Title: WDR33, WD repeat domain 33 in Chlorocebus sabaeus [A0A0D9RWC0]

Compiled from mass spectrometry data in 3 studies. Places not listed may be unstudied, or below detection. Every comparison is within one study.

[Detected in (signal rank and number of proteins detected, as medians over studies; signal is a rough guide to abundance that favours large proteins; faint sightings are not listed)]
* COS-7 cells: no. 2600 of 7900 (1 study)
* Vero E6 cells: no. 1800 of 4000 (1 study)
* Vero E6 cells (Chlorocebus sabaeus with Severe acute respiratory syndrome coronavirus 2): no. 2000 of 4300 (2 studies, 1800 to 2300)